== CG33295 FI01864p in Drosophila melanogaster ==

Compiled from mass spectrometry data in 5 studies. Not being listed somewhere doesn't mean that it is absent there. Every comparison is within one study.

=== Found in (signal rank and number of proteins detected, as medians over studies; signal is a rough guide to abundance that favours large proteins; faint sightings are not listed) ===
  head | #2900 of 5300 (3 studies, 2700 to 3300)
  prepupa | #4400 of 6900 (1 study)

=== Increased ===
  POLγ exonuclease-deficient mtDNA mutator vs tamas wild-type control, in whole third instar Drosophila melanogaster larvae: 5.4-fold (n=4)

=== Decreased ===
  Lsp2 RNAi vs lacZ RNAi control, in adult female Drosophila melanogaster at day 4: 1.6-fold (n=6)
  heterozygous atg2 mutation vs mtDNA mutator alone, in whole third instar Drosophila melanogaster larvae: 3.1-fold (n=4)
  heterozygous dilp1 mutation vs mtDNA mutator alone, in whole third instar Drosophila melanogaster larvae: 2.8-fold (n=4)